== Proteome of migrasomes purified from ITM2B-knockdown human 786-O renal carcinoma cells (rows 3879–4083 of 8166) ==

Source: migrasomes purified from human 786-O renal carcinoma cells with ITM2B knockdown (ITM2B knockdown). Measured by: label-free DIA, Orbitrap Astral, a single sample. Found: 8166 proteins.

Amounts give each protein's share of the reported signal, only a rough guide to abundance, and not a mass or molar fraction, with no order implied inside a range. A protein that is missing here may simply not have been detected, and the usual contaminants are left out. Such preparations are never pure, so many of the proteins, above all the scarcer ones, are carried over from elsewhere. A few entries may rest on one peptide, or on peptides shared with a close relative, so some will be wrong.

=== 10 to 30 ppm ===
Gene	Protein	Known location
ACAD8	Isobutyryl-CoA dehydrogenase, mitochondrial	mitochondrion
ACSF2	Medium-chain acyl-CoA ligase ACSF2, mitochondrial	mitochondrion
ADGRG2	Adhesion G-protein coupled receptor G2	apical cell membrane
ADGRL2	Adhesion G protein-coupled receptor L2	postsynaptic cell membrane
AGAP3	Arf-GAP with GTPase, ANK repeat and PH domain-containing protein 3	cytoplasm
AGPAT1	1-acyl-sn-glycerol-3-phosphate acyltransferase alpha	endoplasmic reticulum
ALDH16A1	Aldehyde dehydrogenase family 16 member A1	
ARIH1	E3 ubiquitin-protein ligase ARIH1	cytoplasm and nucleus
ARL2BP	ADP-ribosylation factor-like protein 2-binding protein	cytoplasm and mitochondrion
ARL6	ADP-ribosylation factor-like protein 6	cell projection and cilium membrane
ASAP1	Arf-GAP with SH3 domain, ANK repeat and PH domain-containing protein 1	cytoplasm and membrane
ATP8B1	Phospholipid-transporting ATPase IC	cell membrane and apical cell membrane
ATXN2	Ataxin-2	cytoplasm
BABAM2	BRISC and BRCA1-A complex member 2	cytoplasm and nucleus
BACC1	BPTF-associated chromatin complex component 1	nucleus
BLOC1S2	Biogenesis of lysosome-related organelles complex 1 subunit 2	cytoplasm and cytoskeleton
BTBD9	BTB/POZ domain-containing protein 9	
C19orf47	Uncharacterized protein C19orf47	
CAMK1D	Calcium/calmodulin-dependent protein kinase type 1D	cytoplasm and nucleus
CASP3	Caspase-3	cytoplasm
CCDC127	Coiled-coil domain-containing protein 127	
CCN2	CCN family member 2	secreted and extracellular space
CD74	HLA class II histocompatibility antigen gamma chain	cell membrane and endoplasmic reticulum
CDH6	Cadherin-6	cell membrane
CEP170	Centrosomal protein of 170 kDa	cytoplasm and cytoskeleton
CEP89	Centrosomal protein of 89 kDa	cytoplasm and cytosol
CHCHD1	Small ribosomal subunit protein mS37	mitochondrion and nucleus
CLASP2	CLIP-associating protein 2	cytoplasm and cytoskeleton
CLINT1	Clathrin interactor 1	cytoplasm and perinuclear region
CMTM7	CKLF-like MARVEL transmembrane domain-containing protein 7	membrane
CNNM3	Metal transporter CNNM3	cell membrane
CNOT8	CCR4-NOT transcription complex subunit 8	cytoplasm and nucleus
COL4A2	Collagen alpha-2(IV) chain	secreted and extracellular space
COX14	Cytochrome c oxidase assembly protein COX14	mitochondrion
COX16	Cytochrome c oxidase assembly protein COX16 homolog, mitochondrial	mitochondrion
COX17	Cytochrome c oxidase copper chaperone	mitochondrion and cytoplasm
CSNK1G1	Casein kinase I isoform gamma-1	cytoplasm
CSTF2	Cleavage stimulation factor subunit 2	nucleus
CXCL5	C-X-C motif chemokine 5	secreted
CYB561D2	Transmembrane reductase CYB561D2	endoplasmic reticulum and cytoplasmic vesicle membrane
CYP51A1	Lanosterol 14-alpha demethylase	endoplasmic reticulum and microsome membrane
DDX28	Probable ATP-dependent RNA helicase DDX28	nucleus and mitochondrion
DDX60L	Probable ATP-dependent RNA helicase DDX60-like	
DECR2	Peroxisomal 2,4-dienoyl-CoA reductase [(3E)-enoyl-CoA-producing]	peroxisome
DIPK1A	Divergent protein kinase domain 1A	endoplasmic reticulum
DKC1	H/ACA ribonucleoprotein complex subunit DKC1	nucleus and nucleolus
DPY30	Protein dpy-30 homolog	nucleus and Golgi
DYSF	Dysferlin	cell membrane and sarcolemma
EDRF1	Erythroid differentiation-related factor 1	nucleus
EFNB2	Ephrin-B2	cell membrane and cell junction
EHBP1L1	EH domain-binding protein 1-like protein 1	endosome
ELP2	Elongator complex protein 2	cytoplasm and nucleus
ENTPD6	Ectonucleoside triphosphate diphosphohydrolase 6	Golgi and secreted
ERCC4	DNA repair endonuclease XPF	nucleus and chromosome
ETS1	Protein C-ets-1	nucleus and cytoplasm
EXOSC1	Exosome complex component CSL4	nucleus and nucleolus
EXOSC4	Exosome complex component RRP41	cytoplasm and nucleus
FAM111B	Serine protease FAM111B	
FARP2	FERM, ARHGEF and pleckstrin domain-containing protein 2	
FERRY3	Ferry endosomal RAB5 effector complex subunit 3	cytoplasm and early endosome
FN3KRP	Ketosamine-3-kinase	
FNBP1L	Formin-binding protein 1-like	cytoplasm and cytoskeleton
FNTA	Protein farnesyltransferase/geranylgeranyltransferase type-1 subunit alpha	
FUCA1	Tissue alpha-L-fucosidase	lysosome
FXR2	RNA-binding protein FXR2	cytoplasm and cytoplasmic ribonucleoprotein granule
GALNT1	Polypeptide N-acetylgalactosaminyltransferase 1	Golgi and secreted
GDE1	Glycerophosphodiester phosphodiesterase 1	cell membrane and cytoplasmic vesicle membrane
GGA3	ADP-ribosylation factor-binding protein GGA3	Golgi and endosome membrane
GID8	Glucose-induced degradation protein 8 homolog	cytoplasm and nucleus
GPC4	Glypican-4	cell membrane and secreted
GTF3C1	General transcription factor 3C polypeptide 1	nucleus
GYG1	Glycogenin-1	cytoplasm and nucleus
HECTD4	Probable E3 ubiquitin-protein ligase HECTD4	membrane
HEG1	Protein HEG homolog 1	cell membrane and cell junction
HINT3	Adenosine 5'-monophosphoramidase HINT3	cytoplasm and nucleus
HTATSF1	17S U2 SnRNP complex component HTATSF1	nucleus and chromosome
IBA57	Iron-sulfur cluster assembly factor IBA57, mitochondrial	mitochondrion
IFT27	Intraflagellar transport protein 27 homolog	cell projection and cilium
ILKAP	Integrin-linked kinase-associated serine/threonine phosphatase 2C	cytoplasm
INPPL1	Phosphatidylinositol 3,4,5-trisphosphate 5-phosphatase 2	cytoplasm and cytosol
IRAK1	Interleukin-1 receptor-associated kinase 1	cytoplasm and nucleus
IREB2	Iron-responsive element-binding protein 2	cytoplasm
IRS2	Insulin receptor substrate 2	cytoplasm and cytosol
ITM2B	Integral membrane protein 2B	Golgi and cell membrane
ITPR1	Inositol 1,4,5-trisphosphate-gated calcium channel ITPR1	endoplasmic reticulum and cytoplasmic vesicle
KCT2	Keratinocyte-associated transmembrane protein 2	membrane
KDM1A	Lysine-specific histone demethylase 1A	nucleus and chromosome
KEAP1	Kelch-like ECH-associated protein 1	cytoplasm and nucleus
KIF1B	Kinesin-like protein KIF1B	cytoplasm and cytoskeleton
KIF2C	Kinesin-like protein KIF2C	cytoplasm and cytoskeleton
KYAT3	Kynurenine--oxoglutarate transaminase 3	
L3HYPDH	Trans-3-hydroxy-L-proline dehydratase	
LAPTM4B	Lysosomal-associated transmembrane protein 4B	endomembrane system and late endosome membrane
LECT2	Leukocyte cell-derived chemotaxin-2	cytoplasm and secreted
LGALS8	Galectin-8	cytoplasmic vesicle and cytoplasm
LIPA	Lysosomal acid lipase/cholesteryl ester hydrolase	lysosome
LMBR1	Limb region 1 protein homolog	membrane
LMBRD1	Lysosomal cobalamin transport escort protein LMBD1	endoplasmic reticulum and lysosome
LPIN3	Phosphatidate phosphatase LPIN3	nucleus
LRP5	Low-density lipoprotein receptor-related protein 5	membrane and endoplasmic reticulum
LYST	Lysosomal-trafficking regulator	cytoplasm
LZTFL1	Leucine zipper transcription factor-like protein 1	cytoplasm
MAP3K2	Mitogen-activated protein kinase kinase kinase 2	cytoplasm and nucleus
MAPKAPK2	MAP kinase-activated protein kinase 2	cytoplasm and nucleus
MGAT4B	Alpha-1,3-mannosyl-glycoprotein 4-beta-N-acetylglucosaminyltransferase B	Golgi
MIS12	Protein MIS12 homolog	chromosome and centromere
MPI	Mannose-6-phosphate isomerase	cytoplasm
MPV17L2	Mpv17-like protein 2	membrane and mitochondrion
MTMR2	Phosphatidylinositol-3,5-bisphosphate 3-phosphatase MTMR2	cytoplasm and early endosome membrane
NCDN	Neurochondrin	cytoplasm and cytosol
NDE1	Nuclear distribution protein nudE homolog 1	cytoplasm and cytoskeleton
NDUFAF6	NADH dehydrogenase (ubiquinone) complex I, assembly factor 6	mitochondrion and cytoplasm
NDUFB4	NADH dehydrogenase [ubiquinone] 1 beta subcomplex subunit 4	mitochondrion
NEDD1	Protein NEDD1	cytoplasm and cytoskeleton
NEDD8	Ubiquitin-like protein NEDD8	nucleus
NIFK	MKI67 FHA domain-interacting nucleolar phosphoprotein	nucleus and nucleolus
NIP7	60S ribosome subunit biogenesis protein NIP7 homolog	nucleus and nucleolus
NOC4L	Nucleolar complex protein 4 homolog	nucleus and nucleolus
NOL9	Polynucleotide 5'-hydroxyl-kinase NOL9	nucleus and nucleolus
NR2C2AP	Nuclear receptor 2C2-associated protein	nucleus
NUB1	NEDD8 ultimate buster 1	nucleus
NUDT2	Bis(5'-nucleosyl)-tetraphosphatase [asymmetrical]	
NUFIP2	FMR1-interacting protein NUFIP2	nucleus and cytoplasm
OGFOD1	Prolyl 3-hydroxylase OGFOD1	cytoplasm and nucleus
OGT	UDP-N-acetylglucosamine--peptide N-acetylglucosaminyltransferase 110 kDa subunit	nucleus and cytoplasm
OSMR	Oncostatin-M-specific receptor subunit beta	membrane
PALM2AKAP2	PALM2-AKAP2 fusion protein	apical cell membrane
PARN	Poly(A)-specific ribonuclease PARN	nucleus and cytoplasm
PCID2	PCI domain-containing protein 2	cytoplasm and nucleus
PDE10A	cAMP and cAMP-inhibited cGMP 3',5'-cyclic phosphodiesterase 10A	cytoplasm and cytosol
PGGT1B	Geranylgeranyl transferase type-1 subunit beta	
PIGM	GPI alpha-1,4-mannosyltransferase I, catalytic subunit	endoplasmic reticulum
PIK3CB	Phosphatidylinositol 4,5-bisphosphate 3-kinase catalytic subunit beta isoform	cytoplasm and nucleus
PITHD1	PITH domain-containing protein 1	cytoplasm
PLCL2	Inactive phospholipase C-like protein 2	cytoplasm
PLEKHG4B	Pleckstrin homology domain-containing family G member 4B	basal cell membrane and cell junction
PLEKHO2	Pleckstrin homology domain-containing family O member 2	
PNKD	Probable thioesterase PNKD	cell membrane and mitochondrion
PNN	Pinin	nucleus and cell junction
POMK	Protein O-mannose kinase	endoplasmic reticulum
PRIM1	DNA primase small subunit	
PRPF38A	Pre-mRNA-splicing factor 38A	nucleus
PSMG4	Proteasome assembly chaperone 4	
PSPC1	Paraspeckle component 1	nucleus and nucleolus
QSOX1	Sulfhydryl oxidase 1	Golgi and secreted
QTRT2	Queuine tRNA-ribosyltransferase accessory subunit 2	cytoplasm and mitochondrion
RAB20	Ras-related protein Rab-20	Golgi and cytoplasmic vesicle
RDH13	Retinol dehydrogenase 13	mitochondrion
RGL3	Ral guanine nucleotide dissociation stimulator-like 3	
RIGI	Antiviral innate immune response receptor RIG-I	cytoplasm and cell projection
RNF121	E3 ubiquitin ligase RNF121	endoplasmic reticulum
RNF13	E3 ubiquitin-protein ligase RNF13	endoplasmic reticulum and late endosome membrane
RPAP1	RNA polymerase II-associated protein 1	nucleus
RUNX2	Runt-related transcription factor 2	nucleus and cytoplasm
SCO2	Protein SCO2 homolog, mitochondrial	mitochondrion
SCRN2	Secernin-2	
SDC2	Syndecan-2	membrane
SEC23IP	SEC23-interacting protein	cytoplasmic vesicle and copii-coated vesicle membrane
SERPINA5	Plasma serine protease inhibitor	secreted and extracellular space
SGPP1	Sphingosine-1-phosphate phosphatase 1	endoplasmic reticulum and cell membrane
SIRPA	Tyrosine-protein phosphatase non-receptor type substrate 1	membrane
SIRT6	NAD-dependent protein deacylase sirtuin-6	nucleus and chromosome
SLC12A2	Solute carrier family 12 member 2	basolateral cell membrane
SLC12A4	Solute carrier family 12 member 4	cell membrane
SLC4A1AP	Kanadaptin	nucleus and cytoplasm
SLC5A3	Sodium/myo-inositol cotransporter	apical cell membrane and basolateral cell membrane
SLC8A1	Sodium/calcium exchanger 1	cell membrane
SMAP	Small acidic protein	
SMG1	Serine/threonine-protein kinase SMG1	nucleus and cytoplasm
SPATS2	Spermatogenesis-associated serine-rich protein 2	cytoplasm
SRCAP	Helicase SRCAP	nucleus
SRXN1	Sulfiredoxin-1	cytoplasm
SSU72	RNA polymerase II subunit A C-terminal domain phosphatase SSU72	nucleus and cytoplasm
STAMBP	STAM-binding protein	nucleus and membrane
STEAP2	Metalloreductase STEAP2	endosome membrane and cell membrane
STK38	Serine/threonine-protein kinase 38	nucleus and cytoplasm
STK4	Serine/threonine-protein kinase 4	cytoplasm and nucleus
STRIP1	Striatin-interacting protein 1	cytoplasm
STXBP2	Syntaxin-binding protein 2	
STXBP4	Syntaxin-binding protein 4	cytoplasm
TGFBRAP1	Transforming growth factor-beta receptor-associated protein 1	cytoplasm and early endosome
THG1L	Probable tRNA(His) guanylyltransferase	cytoplasm and mitochondrion
THOC1	THO complex subunit 1	nucleus and nucleoplasm
THUMPD3	tRNA (guanine(6)-N(2))-methyltransferase THUMP3	cytoplasm
TIGAR	Fructose-2,6-bisphosphatase TIGAR	cytoplasm and nucleus
TMEM167B	Protein kish-B	Golgi
TMPPE	Transmembrane protein with metallophosphoesterase domain	membrane
TOR1AIP2	Torsin-1A-interacting protein 2	endoplasmic reticulum and nucleus
TPRA1	Transmembrane protein adipocyte-associated 1	membrane
TPST2	Protein-tyrosine sulfotransferase 2	Golgi
TSC2	Tuberin	lysosome and cytoplasm
TSC22D2	TSC22 domain family protein 2	
TSR2	Pre-rRNA-processing protein TSR2 homolog	
TTC7B	Tetratricopeptide repeat protein 7B	cytoplasm and cytosol
TTPAL	Alpha-tocopherol transfer protein-like	
TWNK	Twinkle mtDNA helicase	mitochondrion
TXNDC15	Thioredoxin domain-containing protein 15	cell projection and cilium membrane
UBA5	Ubiquitin-like modifier-activating enzyme 5	cytoplasm and nucleus
UBTD2	Ubiquitin domain-containing protein 2	cytoplasm
URB1	Nucleolar pre-ribosomal-associated protein 1	nucleus and nucleolus
VIRMA	Protein virilizer homolog	nucleus and nucleoplasm
WDFY3	WD repeat and FYVE domain-containing protein 3	nucleus and cytoplasm
WDR7	WD repeat-containing protein 7	
WDR70	WD repeat-containing protein 70	
XPO4	Exportin-4	cytoplasm and nucleus